Title: Tnfrsf26 (Tumor necrosis factor receptor superfamily member 26), Mus musculus

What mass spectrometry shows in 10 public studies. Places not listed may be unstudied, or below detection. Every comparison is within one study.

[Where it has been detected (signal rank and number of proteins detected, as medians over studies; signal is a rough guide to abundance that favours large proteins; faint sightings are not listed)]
BV-2 cells: #2200 of 8100 (1 study)
T-cell blasts: #2800 of 4100 (1 study)
IMG microglial cells: #4400 of 7700 (2 studies, 3300 to 5500)
liver sinusoidal endothelial cells: #4200 of 6500 (1 study)
CD4+ T cells: #4500 of 7100 (1 study)

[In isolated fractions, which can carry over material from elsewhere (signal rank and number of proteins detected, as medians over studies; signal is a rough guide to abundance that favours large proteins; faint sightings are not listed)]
T-cell blasts, T-cell immunological synaptosomes: #660 of 3300 (1 study)

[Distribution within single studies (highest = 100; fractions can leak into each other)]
BV-2 cells 100

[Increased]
LPS (24 h) vs untreated, in wild type cells [immortalized adult-derived mouse microglial (IMG) cells]: 1.9x (n=3)
LPS (24 h) vs untreated, in Kdm5b knockout cells [immortalized adult-derived mouse microglial (IMG) cells]: 1.8x (n=3)
LPS (100 ng/ml, 24 h) vs untrained [macrophages differentiated in culture from mouse Hoxb8 progenitors with M-CSF]: 2.7x (n=4)
poly(I:C) (10 µg/ml, 24 h) vs untrained [macrophages differentiated in culture from mouse Hoxb8 progenitors with M-CSF]: 2.3x (n=4)
IL-4 vs untreated [cultured primary mouse mast cells]: 4.6x (n=4)
IgE and IL-4 vs untreated [cultured primary mouse mast cells]: 4.6x (n=4)
IL-4 and IL-33 vs untreated [cultured primary mouse mast cells]: 6.4x (n=4)
IgE, IL-4 and IL-33 vs untreated [cultured primary mouse mast cells]: 5.9x (n=4)
LPS vs untreated, in ROSA control knockout cells [RAW264.7-Dox-Cas9 mouse macrophage cells with Cas9 induced by doxycycline]: 2.8x (n=3)
hypoxia vs normoxia, wild type [murine T cells]: 3.3x (n=4)

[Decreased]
IgE and IL-33 vs untreated [cultured primary mouse mast cells]: quantified only in untreated (n=4)
Psmb7 knockout vs ROSA control knockout, both stimulated with LPS [RAW264.7-Dox-Cas9 mouse macrophage cells with Cas9 induced by doxycycline]: 1.5x (n=3)

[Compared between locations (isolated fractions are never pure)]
TIS vs parental cell lysate [Mus musculus T-cell blasts]: 15x higher (n=3)
TIS vs parental cell lysate [Mus musculus T-cell blasts]: 18x higher (n=3)
exosomes vs parental cell lysate [Mus musculus T-cell blasts]: 5.8x higher (n=3)